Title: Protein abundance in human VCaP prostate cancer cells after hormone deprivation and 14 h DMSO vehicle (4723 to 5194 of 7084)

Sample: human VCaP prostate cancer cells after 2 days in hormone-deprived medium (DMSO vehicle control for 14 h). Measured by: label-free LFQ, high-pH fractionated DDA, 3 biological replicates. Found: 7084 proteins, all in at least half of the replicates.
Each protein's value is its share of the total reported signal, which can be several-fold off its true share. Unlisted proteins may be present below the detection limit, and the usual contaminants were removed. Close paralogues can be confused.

Rank	Gene	Name	Abundance (ppm)
4723	STON1	Stonin-1	8.2
4724	GTF2E1	General transcription factor IIE subunit 1	8.2
4725	ADO	2-aminoethanethiol dioxygenase	8.2
4726	CAAP1	Caspase activity and apoptosis inhibitor 1	8.2
4727	SCRN2	Secernin-2	8.2
4728	WDR45B	WD repeat domain phosphoinositide-interacting protein 3	8.2
4729	CCDC88C	Protein Daple	8.2
4730	CHMP7	Charged multivesicular body protein 7	8.1
4731	DHX37	Probable ATP-dependent RNA helicase DHX37	8.1
4732	ARMCX3	Armadillo repeat-containing X-linked protein 3	8.1
4733	POLD3	DNA polymerase delta subunit 3	8.1
4734	NUP42	Nucleoporin NUP42	8.1
4735	MEAK7	MTOR-associated protein MEAK7	8.1
4736	ANKRD27	Ankyrin repeat domain-containing protein 27	8.1
4737	TDRP	Testis development-related protein	8.1
4738	CYBC1	Cytochrome b-245 chaperone 1	8.1
4739	TRMU	Mitochondrial tRNA-specific 2-thiouridylase 1	8.1
4740	PHKA1	Phosphorylase b kinase regulatory subunit alpha, skeletal muscle isoform	8.1
4741	KIF11	Kinesin-like protein KIF11	8.1
4742	STEEP1	STING ER exit protein	8.1
4743	ELAVL2/ELAVL4	ELAV-like protein 2	8.1
4744	SHPRH	E3 ubiquitin-protein ligase SHPRH	8
4745	USP9Y	Ubiquitin carboxyl-terminal hydrolase 9Y	8
4746	EGLN1	Egl nine homolog 1	8
4747	TMED3	Transmembrane emp24 domain-containing protein 3	8
4748	FAM120C	Constitutive coactivator of PPAR-gamma-like protein 2	8
4749	ZC3H7A	Zinc finger CCCH domain-containing protein 7A	8
4750	LIN7A	Protein lin-7 homolog A	8
4751	EI24	Etoposide-induced protein 2.4 homolog	8
4752	GTF2H2C/GTF2H2	General transcription factor IIH subunit 2-like protein	8
4753	TNS3	Tensin-3	8
4754	MYD88	Myeloid differentiation primary response protein MyD88	8
4755	HSDL1	Inactive hydroxysteroid dehydrogenase-like protein 1	8
4756	NR2C2	Nuclear receptor subfamily 2 group C member 2	7.9
4757	PLTP	Phospholipid transfer protein	7.9
4758	ATF7	Cyclic AMP-dependent transcription factor ATF-7	7.9
4759	PDRG1	p53 and DNA damage-regulated protein 1	7.9
4760	NECAP1	Adaptin ear-binding coat-associated protein 1	7.9
4761	BTD	Biotinidase	7.9
4762	MRPS28	Small ribosomal subunit protein bS1m	7.9
4763	DNAJB6	DnaJ homolog subfamily B member 6	7.9
4764	N4BP2	NEDD4-binding protein 2	7.9
4765	UBR3	E3 ubiquitin-protein ligase UBR3	7.9
4766	CNN2	Calponin-2	7.9
4767	LAMTOR5	Ragulator complex protein LAMTOR5	7.9
4768	ACTR5	Actin-related protein 5	7.9
4769	FCSK	L-fucose kinase	7.9
4770	PHF12	PHD finger protein 12	7.9
4771	CXXC1	CXXC-type zinc finger protein 1	7.9
4772	CASP8	Caspase-8	7.9
4773	STXBP2	Syntaxin-binding protein 2	7.9
4774	ENSP00000430858.2		7.9
4775	CHUK	Inhibitor of nuclear factor kappa-B kinase subunit alpha	7.9
4776	KRAS	GTPase KRas	7.9
4777	SLC20A2	Sodium-dependent phosphate transporter 2	7.8
4778	ITPR2	Inositol 1,4,5-trisphosphate-gated calcium channel ITPR2	7.8
4779	RAD9A	Cell cycle checkpoint control protein RAD9A	7.8
4780	GPN3	GPN-loop GTPase 3	7.8
4781	TXNDC9	Thioredoxin domain-containing protein 9	7.8
4782	TNIP1	TNFAIP3-interacting protein 1	7.8
4783	DVL2	Segment polarity protein dishevelled homolog DVL-2	7.8
4784	RPS6KB2	Ribosomal protein S6 kinase beta-2	7.8
4785	ALG5	Dolichyl-phosphate beta-glucosyltransferase	7.8
4786	SETMAR	Histone-lysine N-methyltransferase SETMAR	7.8
4787	SPTY2D1	Protein SPT2 homolog	7.8
4788	ARNT	Aryl hydrocarbon receptor nuclear translocator	7.8
4789	ANLN	Anillin	7.8
4790	RABAC1	Prenylated Rab acceptor protein 1	7.8
4791	CHAF1B	Chromatin assembly factor 1 subunit B	7.8
4792	ARSK	Arylsulfatase K	7.8
4793	WIPF2	WAS/WASL-interacting protein family member 2	7.8
4794	EFNA1	Ephrin-A1	7.8
4795	IHH	Indian hedgehog protein	7.8
4796	BAG4	BAG family molecular chaperone regulator 4	7.8
4797	RPUSD2	Pseudouridylate synthase RPUSD2	7.8
4798	GTF2B	Transcription initiation factor IIB	7.8
4799	UGT8	2-hydroxyacylsphingosine 1-beta-galactosyltransferase	7.8
4800	CCNDBP1	Cyclin-D1-binding protein 1	7.8
4801	OSBPL11	Oxysterol-binding protein-related protein 11	7.8
4802	MAZ	Myc-associated zinc finger protein	7.8
4803	ZNF696	Zinc finger protein 696	7.8
4804	FSAF1	40S small subunit processome assembly factor 1	7.8
4805	ACAD10	Acyl-CoA dehydrogenase family member 10	7.7
4806	PTAR1	Protein prenyltransferase alpha subunit repeat-containing protein 1	7.7
4807	MIER1	Mesoderm induction early response protein 1	7.7
4808	CFAP410	Cilia- and flagella-associated protein 410	7.7
4809	TIMELESS	Protein timeless homolog	7.7
4810	ENOSF1	Mitochondrial enolase superfamily member 1	7.7
4811	NRF1	Nuclear respiratory factor 1	7.7
4812	SMAD2	Mothers against decapentaplegic homolog 2	7.7
4813	CTDP1	RNA polymerase II subunit A C-terminal domain phosphatase	7.7
4814	GNB2	Guanine nucleotide-binding protein G(I)/G(S)/G(T) subunit beta-2	7.7
4815	HTRA2	Serine protease HTRA2, mitochondrial	7.7
4816	TMEM65	Transmembrane protein 65	7.7
4817	SOX9	Transcription factor SOX-9	7.7
4818	TMEM14C	Transmembrane protein 14C	7.7
4819	SLC12A9	Solute carrier family 12 member 9	7.7
4820	POLR3C	DNA-directed RNA polymerase III subunit RPC3	7.7
4821	DGCR8	Microprocessor complex subunit DGCR8	7.7
4822	STXBP5	Syntaxin-binding protein 5	7.7
4823	STK11IP	Serine/threonine-protein kinase 11-interacting protein	7.6
4824	OXA1L	Mitochondrial inner membrane protein OXA1L	7.6
4825	UBE3B	Ubiquitin-protein ligase E3B	7.6
4826	DIP2C	Disco-interacting protein 2 homolog C	7.6
4827	VGLL4	Transcription cofactor vestigial-like protein 4	7.6
4828	MTNAP1	Mitochondrial nucleoid-associated protein 1	7.6
4829	SENP1	Sentrin-specific protease 1	7.6
4830	ZMYND11	Zinc finger MYND domain-containing protein 11	7.6
4831	RWDD2A	RWD domain-containing protein 2A	7.6
4832	GREB1	Protein GREB1	7.6
4833	MALT1	Mucosa-associated lymphoid tissue lymphoma translocation protein 1	7.6
4834	SLC35A1	CMP-sialic acid transporter	7.6
4835	LUZP1	Leucine zipper protein 1	7.6
4836	UHRF1	E3 ubiquitin-protein ligase UHRF1	7.6
4837	PHF23	PHD finger protein 23	7.6
4838	NKTR	NK-tumor recognition protein	7.6
4839	RPS19BP1	Active regulator of SIRT1	7.6
4840	CHAC2	Glutathione-specific gamma-glutamylcyclotransferase 2	7.6
4841	ZFAND6	AN1-type zinc finger protein 6	7.6
4842	NKIRAS1	NF-kappa-B inhibitor-interacting Ras-like protein 1	7.6
4843	ZBTB11	Zinc finger and BTB domain-containing protein 11	7.6
4844	LENG1	Leukocyte receptor cluster member 1	7.6
4845	DCLK1	Serine/threonine-protein kinase DCLK1	7.6
4846	MARK3	MAP/microtubule affinity-regulating kinase 3	7.6
4847	SFXN3	Sideroflexin-3	7.6
4848	WWP2	NEDD4-like E3 ubiquitin-protein ligase WWP2	7.6
4849	PKP2	Plakophilin-2	7.6
4850	ZNG1A/ZNG1B/ZNG1E/…	Zinc-regulated GTPase metalloprotein activator 1A	7.5
4851	EVPL	Envoplakin	7.5
4852	TNRC18	Trinucleotide repeat-containing gene 18 protein	7.5
4853	RIGI	Antiviral innate immune response receptor RIG-I	7.5
4854	ZNF808/ZNF578	Zinc finger protein 808	7.5
4855	FAM110B	Protein FAM110B	7.5
4856	PPFIBP1	Liprin-beta-1	7.5
4857	NSA2	Ribosome biogenesis protein NSA2 homolog	7.5
4858	GEMIN2	Gem-associated protein 2	7.5
4859	ZNF652	Zinc finger protein 652	7.5
4860	CMC2	COX assembly mitochondrial protein 2 homolog	7.5
4861	SOS2	Son of sevenless homolog 2	7.5
4862	SAP30	Histone deacetylase complex subunit SAP30	7.5
4863	PEX5	Peroxisomal targeting signal 1 receptor	7.5
4864	CFDP1	Craniofacial development protein 1	7.5
4865	MLLT1	Protein ENL	7.5
4866	MAP3K11	Mitogen-activated protein kinase kinase kinase 11	7.5
4867	KAT6A	Histone acetyltransferase KAT6A	7.5
4868	ENOX1	Ecto-NOX disulfide-thiol exchanger 1	7.4
4869	PRPF38A	Pre-mRNA-splicing factor 38A	7.4
4870	ZBTB16	Zinc finger and BTB domain-containing protein 16	7.4
4871	GNG12	Guanine nucleotide-binding protein G(I)/G(S)/G(O) subunit gamma-12	7.4
4872	KIN	DNA/RNA-binding protein KIN17	7.4
4873	HACD2	Very-long-chain (3R)-3-hydroxyacyl-CoA dehydratase 2	7.4
4874	FAM184B	Protein FAM184B	7.4
4875	FADS1	Acyl-CoA (8-3)-desaturase	7.4
4876	HJURP	Holliday junction recognition protein	7.4
4877	SNX17	Sorting nexin-17	7.4
4878	DUS3L	tRNA-dihydrouridine(47) synthase [NAD(P)(+)]-like	7.4
4879	ATRN	Attractin	7.4
4880	TBC1D10B	TBC1 domain family member 10B	7.4
4881	NAF1	H/ACA ribonucleoprotein complex non-core subunit NAF1	7.4
4882	PDE9A	High affinity cGMP-specific 3',5'-cyclic phosphodiesterase 9A	7.4
4883	MTM1	Myotubularin	7.3
4884	PPP2R5A	Serine/threonine-protein phosphatase 2A 56 kDa regulatory subunit alpha isoform	7.3
4885	ZFYVE19	Abscission/NoCut checkpoint regulator	7.3
4886	DPH5	Diphthine methyl ester synthase	7.3
4887	S100A10	Protein S100-A10	7.3
4888	GPS2	G protein pathway suppressor 2	7.3
4889	SLC37A3	Sugar phosphate exchanger 3	7.3
4890	THADA	tRNA (32-2'-O)-methyltransferase regulator THADA	7.3
4891	CEP44	Centrosomal protein of 44 kDa	7.3
4892	OGFOD3	2-oxoglutarate and iron-dependent oxygenase domain-containing protein 3	7.3
4893	VWA1	von Willebrand factor A domain-containing protein 1	7.3
4894	POGLUT3	Protein O-glucosyltransferase 3	7.3
4895	GMPR	GMP reductase 1	7.3
4896	ARSD	Arylsulfatase D	7.3
4897	WASF1	Actin-binding protein WASF1	7.3
4898	PLEKHM2	Pleckstrin homology domain-containing family M member 2	7.3
4899	MICU1	Calcium uptake protein 1, mitochondrial	7.3
4900	CDS1	Phosphatidate cytidylyltransferase 1	7.3
4901	BNIP1	Vesicle transport protein SEC20	7.3
4902	CDYL	Chromodomain Y-like protein	7.3
4903	COMMD4	COMM domain-containing protein 4	7.2
4904	HIRA	Protein HIRA	7.2
4905	TRMT13	tRNA:m(4)X modification enzyme TRM13 homolog	7.2
4906	NFX1	Transcriptional repressor NF-X1	7.2
4907	MRPL51	Large ribosomal subunit protein mL51	7.2
4908	CDK2AP1/CDK2AP2	Cyclin-dependent kinase 2-associated protein 1	7.2
4909	CROT	Peroxisomal carnitine O-octanoyltransferase	7.2
4910	FBRSL1	Fibrosin-1-like protein	7.2
4911	ELMO1	Engulfment and cell motility protein 1	7.2
4912	MTFMT	Methionyl-tRNA formyltransferase, mitochondrial	7.2
4913	JMJD7	Bifunctional peptidase and (3S)-lysyl hydroxylase JMJD7	7.2
4914	UBE2T	Ubiquitin-conjugating enzyme E2 T	7.2
4915	TFB1M	Dimethyladenosine transferase 1, mitochondrial	7.2
4916	CBX4	E3 SUMO-protein ligase CBX4	7.2
4917	SENP6	Sentrin-specific protease 6	7.2
4918	BET1L	BET1-like protein	7.2
4919	ATP7B	Copper-transporting ATPase 2	7.2
4920	CHP1	Calcineurin B homologous protein 1	7.2
4921	PARD6B	Partitioning defective 6 homolog beta	7.1
4922	COMMD2	COMM domain-containing protein 2	7.1
4923	IL6ST	Interleukin-6 receptor subunit beta	7.1
4924	RUSF1	RUS family member 1	7.1
4925	EXOSC1	Exosome complex component CSL4	7.1
4926	ENSP00000490391.1		7.1
4927	ZNF644	Zinc finger protein 644	7.1
4928	E2F3	Transcription factor E2F3	7.1
4929	CCNL1	Cyclin-L1	7.1
4930	CHST14	Carbohydrate sulfotransferase 14	7.1
4931	KDM2B	Lysine-specific demethylase 2B	7.1
4932	TUT7	Terminal uridylyltransferase 7	7.1
4933	PHRF1	PHD and RING finger domain-containing protein 1	7.1
4934	SLC12A6	Solute carrier family 12 member 6	7.1
4935	ECT2	Protein ECT2	7.1
4936	APBB1	Amyloid beta precursor protein binding family B member 1	7.1
4937	PPCDC	Phosphopantothenoylcysteine decarboxylase	7.1
4938	NDUFA3	NADH dehydrogenase [ubiquinone] 1 alpha subcomplex subunit 3	7.1
4939	ENSP00000367828.4		7.1
4940	C19orf53	Leydig cell tumor 10 kDa protein homolog	7.1
4941	ENSP00000470478.2		7.1
4942	PRPF40B	Pre-mRNA-processing factor 40 homolog B	7.1
4943	MLLT3	Protein AF-9	7.1
4944	GALNT1	Polypeptide N-acetylgalactosaminyltransferase 1	7.1
4945	RTL8C/RTL8B	Retrotransposon Gag-like protein 8C	7.1
4946	TBC1D24	TBC1 domain family member 24	7.1
4947	KTI12	Protein KTI12 homolog	7
4948	REEP3	Receptor expression-enhancing protein 3	7
4949	SDHD	Succinate dehydrogenase [ubiquinone] cytochrome b small subunit, mitochondrial	7
4950	DDHD2	Triacylglycerol hydrolase DDHD2	7
4951	HAUS4	HAUS augmin-like complex subunit 4	7
4952	AFG2B	ATPase family gene 2 protein homolog B	7
4953	COQ3	Ubiquinone biosynthesis O-methyltransferase, mitochondrial	7
4954	MTFR1L	Mitochondrial fission regulator 1-like	7
4955	CIB1	Calcium and integrin-binding protein 1	7
4956	AKAP10	A-kinase anchor protein 10, mitochondrial	7
4957	GIGYF1	GRB10-interacting GYF protein 1	7
4958	ZNF331	Zinc finger protein 331	7
4959	TTC4	Tetratricopeptide repeat protein 4	7
4960	MRPL42	Large ribosomal subunit protein mL42	7
4961	CAMLG	Guided entry of tail-anchored proteins factor CAMLG	7
4962	BBS1	BBSome complex member BBS1	7
4963	MPP1	55 kDa erythrocyte membrane protein	7
4964	PCMTD1	Protein-L-isoaspartate O-methyltransferase domain-containing protein 1	6.9
4965	ZBTB21	Zinc finger and BTB domain-containing protein 21	6.9
4966	YIPF5	Protein YIPF5	6.9
4967	THAP11	THAP domain-containing protein 11	6.9
4968	VPS26C	Vacuolar protein sorting-associated protein 26C	6.9
4969	CRTC3	CREB-regulated transcription coactivator 3	6.9
4970	DHX40	Probable ATP-dependent RNA helicase DHX40	6.9
4971	TK1	Thymidine kinase, cytosolic	6.9
4972	UEVLD	Ubiquitin-conjugating enzyme E2 variant 3	6.9
4973	MEGF8	Multiple epidermal growth factor-like domains protein 8	6.9
4974	SMAD9	Mothers against decapentaplegic homolog 9	6.9
4975	UBE2J1	Ubiquitin-conjugating enzyme E2 J1	6.9
4976	KIF22	Kinesin-like protein KIF22	6.9
4977	ANAPC4	Anaphase-promoting complex subunit 4	6.9
4978	DENND11	DENN domain-containing protein 11	6.9
4979	SLC9A7	Sodium/hydrogen exchanger 7	6.9
4980	SLC25A20	Mitochondrial carnitine/acylcarnitine carrier protein	6.9
4981	VMP1	Vacuole membrane protein 1	6.9
4982	NAA38	N-alpha-acetyltransferase 38, NatC auxiliary subunit	6.9
4983	RIOK2	Serine/threonine-protein kinase RIO2	6.8
4984	PXMP4	Peroxisomal membrane protein 4	6.8
4985	ABI1	Abl interactor 1	6.8
4986	CEP350	Centrosome-associated protein 350	6.8
4987	KDM5A	Lysine-specific demethylase 5A	6.8
4988	MEF2D	Myocyte-specific enhancer factor 2D	6.8
4989	DCAF10	DDB1- and CUL4-associated factor 10	6.8
4990	GET1	Guided entry of tail-anchored proteins factor 1	6.8
4991	CREB3L4	Cyclic AMP-responsive element-binding protein 3-like protein 4	6.8
4992	PDK2	[Pyruvate dehydrogenase (acetyl-transferring)] kinase isozyme 2, mitochondrial	6.8
4993	TSC1	Hamartin	6.8
4994	MRPS21	Small ribosomal subunit protein bS21m	6.8
4995	CCNH	Cyclin-H	6.8
4996	RNF25	E3 ubiquitin-protein ligase RNF25	6.8
4997	HTATIP2	Protein HTATIP2	6.8
4998	UBAP1	Ubiquitin-associated protein 1	6.8
4999	VPS37A	Vacuolar protein sorting-associated protein 37A	6.7
5000	GPR89A/GPR89B	Golgi pH regulator A	6.7
5001	ENSP00000302111.7		6.7
5002	RTN4IP1	NAD(P)H oxidoreductase RTN4IP1, mitochondrial	6.7
5003	PARP12	Protein mono-ADP-ribosyltransferase PARP12	6.7
5004	MEAF6	Chromatin modification-related protein MEAF6	6.7
5005	DPY19L4	Probable C-mannosyltransferase DPY19L4	6.7
5006	CPSF4	Cleavage and polyadenylation specificity factor subunit 4	6.7
5007	CCM2	Cerebral cavernous malformations 2 protein	6.7
5008	GATAD2A	Transcriptional repressor p66-alpha	6.7
5009	ZNF654	Zinc finger protein 654	6.7
5010	NSMCE3	Non-structural maintenance of chromosomes element 3 homolog	6.7
5011	PAN2	PAN2-PAN3 deadenylation complex catalytic subunit PAN2	6.7
5012	DOLPP1	Dolichyldiphosphatase 1	6.7
5013	CDYL2	Chromodomain Y-like protein 2	6.7
5014	IFT27	Intraflagellar transport protein 27 homolog	6.6
5015	CD82	CD82 antigen	6.6
5016	ATF7IP	Activating transcription factor 7-interacting protein 1	6.6
5017	DPH1	2-(3-amino-3-carboxypropyl)histidine synthase subunit 1	6.6
5018	HDAC7	Histone deacetylase 7	6.6
5019	CEP192	Centrosomal protein of 192 kDa	6.6
5020	PIGO	GPI ethanolamine phosphate transferase 3, catalytic subunit	6.6
5021	TAB2	TGF-beta-activated kinase 1 and MAP3K7-binding protein 2	6.6
5022	FOXJ3	Forkhead box protein J3	6.6
5023	MAX	Protein max	6.6
5024	NDC80	Kinetochore protein NDC80 homolog	6.6
5025	CCDC174	Coiled-coil domain-containing protein 174	6.6
5026	ABCD4	Lysosomal cobalamin transporter ABCD4	6.5
5027	PCLAF	PCNA-associated factor	6.5
5028	ACYP1	Acylphosphatase-1	6.5
5029	CCDC127	Coiled-coil domain-containing protein 127	6.5
5030	NUDT1	Oxidized purine nucleoside triphosphate hydrolase	6.5
5031	ANKH	Mineralization regulator ANKH	6.5
5032	ANTXR2	Anthrax toxin receptor 2	6.5
5033	SIL1	Nucleotide exchange factor SIL1	6.5
5034	FGF13	Fibroblast growth factor 13	6.5
5035	NDUFAF3	NADH dehydrogenase [ubiquinone] 1 alpha subcomplex assembly factor 3	6.5
5036	LRCH3	DISP complex protein LRCH3	6.5
5037	SLC25A51/SLC25A52	Mitochondrial nicotinamide adenine dinucleotide transporter SLC25A51	6.5
5038	NEDD9	Enhancer of filamentation 1	6.5
5039	GDA	Guanine deaminase	6.5
5040	SUPT7L	STAGA complex 65 subunit gamma	6.5
5041	MAPKAP1	Target of rapamycin complex 2 subunit MAPKAP1	6.5
5042	PUS7L	Pseudouridylate synthase PUS7L	6.5
5043	PXN	Paxillin	6.5
5044	RASEF	Ras and EF-hand domain-containing protein	6.5
5045	PSMD4	26S proteasome non-ATPase regulatory subunit 4	6.5
5046	FBXO4	F-box only protein 4	6.5
5047	METTL26	Methyltransferase-like 26	6.5
5048	MPLKIP	M-phase-specific PLK1-interacting protein	6.5
5049	BRD1	Bromodomain-containing protein 1	6.5
5050	FAM135A	Protein FAM135A	6.4
5051	PIP4P1	Type 1 phosphatidylinositol 4,5-bisphosphate 4-phosphatase	6.4
5052	JAK1	Tyrosine-protein kinase JAK1	6.4
5053	FRS2	Fibroblast growth factor receptor substrate 2	6.4
5054	DAXX	Death domain-associated protein 6	6.4
5055	SLC1A4	Neutral amino acid transporter A	6.4
5056	XRCC4	DNA repair protein XRCC4	6.4
5057	MRPL18	Large ribosomal subunit protein uL18m	6.4
5058	KIAA1191	Putative monooxygenase p33MONOX	6.4
5059	CDK17	Cyclin-dependent kinase 17	6.4
5060	YOD1	Ubiquitin thioesterase OTU1	6.4
5061	EAF1	ELL-associated factor 1	6.4
5062	ATRIP	ATR-interacting protein	6.4
5063	NUDT6	Nucleoside diphosphate-linked moiety X motif 6	6.4
5064	PTPRS	Receptor-type tyrosine-protein phosphatase S	6.4
5065	C2	Complement C2	6.4
5066	ZBTB7B	Zinc finger and BTB domain-containing protein 7B	6.3
5067	ANGEL2	Protein angel homolog 2	6.3
5068	SLC38A10	Solute carrier family 38 member 10	6.3
5069	UTP23	rRNA-processing protein UTP23 homolog	6.3
5070	SAPCD2	Suppressor APC domain-containing protein 2	6.3
5071	LRRC58	Leucine-rich repeat-containing protein 58	6.3
5072	CMTR2	Cap-specific mRNA (nucleoside-2'-O-)-methyltransferase 2	6.3
5073	RGPD3	RanBP2-like and GRIP domain-containing protein 3	6.3
5074	PRKCA	Protein kinase C alpha type	6.3
5075	CDC42EP4	Cdc42 effector protein 4	6.3
5076	FCF1	rRNA-processing protein FCF1 homolog	6.3
5077	ZNF740	Zinc finger protein 740	6.3
5078	MICALL1	MICAL-like protein 1	6.3
5079	BLTP3B	Bridge-like lipid transfer protein family member 3B	6.3
5080	AGFG2	Arf-GAP domain and FG repeat-containing protein 2	6.3
5081	PRPF18	Pre-mRNA-splicing factor 18	6.3
5082	TAPT1	Transmembrane anterior posterior transformation protein 1 homolog	6.3
5083	PTEN	Phosphatidylinositol 3,4,5-trisphosphate 3-phosphatase and dual-specificity protein phosphatase PTEN	6.2
5084	TP53	Cellular tumor antigen p53	6.2
5085	ZDHHC5	Palmitoyltransferase ZDHHC5	6.2
5086	BRMS1	Breast cancer metastasis-suppressor 1	6.2
5087	SCLY	Selenocysteine lyase	6.2
5088	ATP13A3	Polyamine-transporting ATPase 13A3	6.2
5089	MED18	Mediator of RNA polymerase II transcription subunit 18	6.2
5090	NT5DC3	5'-nucleotidase domain-containing protein 3	6.2
5091	KCNN2	Small conductance calcium-activated potassium channel protein 2	6.2
5092	GRID2	Glutamate receptor ionotropic, delta-2	6.2
5093	DISP2	Protein dispatched homolog 2	6.2
5094	BOK	Bcl-2-related ovarian killer protein	6.2
5095	CHMP1A	Charged multivesicular body protein 1a	6.2
5096	USF2	Upstream stimulatory factor 2	6.2
5097	RINT1	RAD50-interacting protein 1	6.2
5098	CCDC167	Coiled-coil domain-containing protein 167	6.2
5099	CACTIN	Splicing factor Cactin	6.2
5100	FRMD4A	FERM domain-containing protein 4A	6.1
5101	NMES1	Normal mucosa of esophagus-specific gene 1 protein	6.1
5102	CERS1	Ceramide synthase 1	6.1
5103	KIFAP3	Kinesin-associated protein 3	6.1
5104	DGKA	Diacylglycerol kinase alpha	6.1
5105	DEPDC5	GATOR1 complex protein DEPDC5	6.1
5106	ABCA2	ATP-binding cassette sub-family A member 2	6.1
5107	FRMD8	FERM domain-containing protein 8	6.1
5108	ARHGAP18	Rho GTPase-activating protein 18	6.1
5109	PSMG3	Proteasome assembly chaperone 3	6.1
5110	SMPD3	Sphingomyelin phosphodiesterase 3	6.1
5111	PNISR	Arginine/serine-rich protein PNISR	6.1
5112	PAPSS2	Bifunctional 3'-phosphoadenosine 5'-phosphosulfate synthase 2	6.1
5113	RLIG1	RNA ligase 1	6.1
5114	PEX12	Peroxisome assembly protein 12	6.1
5115	AMFR	E3 ubiquitin-protein ligase AMFR	6.1
5116	APTX	Aprataxin	6.1
5117	CHCHD2	Coiled-coil-helix-coiled-coil-helix domain-containing protein 2	6.1
5118	ZZZ3	ZZ-type zinc finger-containing protein 3	6
5119	EFHD2	EF-hand domain-containing protein D2	6
5120	CHTF18	Chromosome transmission fidelity protein 18 homolog	6
5121	ARHGEF17	Rho guanine nucleotide exchange factor 17	6
5122	RPIA	Ribose-5-phosphate isomerase	6
5123	CCDC97	Coiled-coil domain-containing protein 97	6
5124	SYP	Synaptophysin	6
5125	ATG4B	Cysteine protease ATG4B	6
5126	PDE3B	cGMP-inhibited 3',5'-cyclic phosphodiesterase 3B	6
5127	NDUFAF7	Protein arginine methyltransferase NDUFAF7, mitochondrial	6
5128	CLEC16A	Protein CLEC16A	6
5129	GATA2	Endothelial transcription factor GATA-2	6
5130	TMCO4	Transmembrane and coiled-coil domain-containing protein 4	6
5131	IFT56	Intraflagellar transport protein 56	6
5132	BOD1	Biorientation of chromosomes in cell division protein 1	6
5133	POLR1D	DNA-directed RNA polymerases I and III subunit RPAC2	6
5134	PMF1	Polyamine-modulated factor 1	6
5135	PACS2	Phosphofurin acidic cluster sorting protein 2	6
5136	C2orf76	UPF0538 protein C2orf76	5.9
5137	CA8	Carbonic anhydrase-related protein	5.9
5138	THTPA	Thiamine-triphosphatase	5.9
5139	ZNF649	Zinc finger protein 649	5.9
5140	SLC46A1	Proton-coupled folate transporter	5.9
5141	RRM2	Ribonucleoside-diphosphate reductase subunit M2	5.9
5142	BRD9	Bromodomain-containing protein 9	5.9
5143	LYRM4	LYR motif-containing protein 4	5.9
5144	SEPHS2	Selenide, water dikinase 2	5.9
5145	PBK	Lymphokine-activated killer T-cell-originated protein kinase	5.9
5146	CBLL1	E3 ubiquitin-protein ligase Hakai	5.9
5147	PLPP6	Polyisoprenoid diphosphate/phosphate phosphohydrolase PLPP6	5.9
5148	DPAGT1	UDP-N-acetylglucosamine--dolichyl-phosphate N-acetylglucosaminephosphotransferase	5.9
5149	ZC3H8	Zinc finger CCCH domain-containing protein 8	5.9
5150	CASD1	N-acetylneuraminate (7)9-O-acetyltransferase	5.9
5151	CREBBP	CREB-binding protein	5.9
5152	FCGRT	IgG receptor FcRn large subunit p51	5.9
5153	SCD	Stearoyl-CoA desaturase	5.9
5154	FAM241A	Uncharacterized protein FAM241A	5.9
5155	RTKN	Rhotekin	5.9
5156	GMEB1	Glucocorticoid modulatory element-binding protein 1	5.9
5157	RUFY2	RUN and FYVE domain-containing protein 2	5.9
5158	CNOT8	CCR4-NOT transcription complex subunit 8	5.8
5159	ERG28	Ergosterol biosynthetic protein 28 homolog	5.8
5160	WDFY3	WD repeat and FYVE domain-containing protein 3	5.8
5161	CLCN3	H(+)/Cl(-) exchange transporter 3	5.8
5162	TRIM32	E3 ubiquitin-protein ligase TRIM32	5.8
5163	SLC25A25	Mitochondrial adenyl nucleotide antiporter SLC25A25	5.8
5164	NTHL1	Endonuclease III-like protein 1	5.8
5165	SLC41A3	Solute carrier family 41 member 3	5.8
5166	MTHFR	Methylenetetrahydrofolate reductase (NADPH)	5.8
5167	ARHGEF11	Rho guanine nucleotide exchange factor 11	5.8
5168	HNF1B	Hepatocyte nuclear factor 1-beta	5.8
5169	ZNF185	Zinc finger protein 185	5.8
5170	DHX32	Putative pre-mRNA-splicing factor ATP-dependent RNA helicase DHX32	5.8
5171	MCC	Colorectal mutant cancer protein	5.8
5172	COL6A1	Collagen alpha-1(VI) chain	5.8
5173	TCEAL3/TCEAL5	Transcription elongation factor A protein-like 3	5.8
5174	ATG16L1	Autophagy-related protein 16-1	5.8
5175	SLC36A1	Proton-coupled amino acid transporter 1	5.7
5176	VPS37C	Vacuolar protein sorting-associated protein 37C	5.7
5177	RWDD4	RWD domain-containing protein 4	5.7
5178	GRAMD1A	Protein Aster-A	5.7
5179	NAALAD2	N-acetylated-alpha-linked acidic dipeptidase 2	5.7
5180	SIRT3	NAD-dependent protein deacetylase sirtuin-3, mitochondrial	5.7
5181	APOL2	Apolipoprotein L2	5.7
5182	ENSP00000386772.2		5.7
5183	SMIM12	Small integral membrane protein 12	5.7
5184	MAML1	Mastermind-like protein 1	5.7
5185	STK38	Serine/threonine-protein kinase 38	5.7
5186	CCDC90B	Coiled-coil domain-containing protein 90B, mitochondrial	5.7
5187	NOL8	Nucleolar protein 8	5.7
5188	MUL1	Mitochondrial ubiquitin ligase activator of NFKB 1	5.7
5189	ASDURF	ASNSD1 upstream open reading frame protein	5.7
5190	RAB3IP	Rab-3A-interacting protein	5.7
5191	MTR	Methionine synthase	5.7
5192	RPP14	Ribonuclease P protein subunit p14	5.7
5193	RNF2	E3 ubiquitin-protein ligase RING2	5.7
5194	TSC22D1	TSC22 domain family protein 1	5.7